== Vitis vinifera VIT_01s0011g00570 X8 domain-containing protein [A5AZD0] ==

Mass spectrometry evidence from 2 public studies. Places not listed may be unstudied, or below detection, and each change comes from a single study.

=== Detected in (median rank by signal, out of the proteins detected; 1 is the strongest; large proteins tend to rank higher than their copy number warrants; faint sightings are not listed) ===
leaf petiole  rank 700 of 3900 (1 study)
leaf petiole (Vitis vinifera with Grapevine red blotch virus)  rank 880 of 4000 (1 study)
berry mesocarp  rank 820 of 1400 (1 study)

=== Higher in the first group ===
berry mesocarp of Niagara Rosada grapevine; veraison vs pre-veraison: 2.4× (n=3)
berry mesocarp of Niagara Rosada grapevine; post-veraison vs pre-veraison: 2.4× (n=3)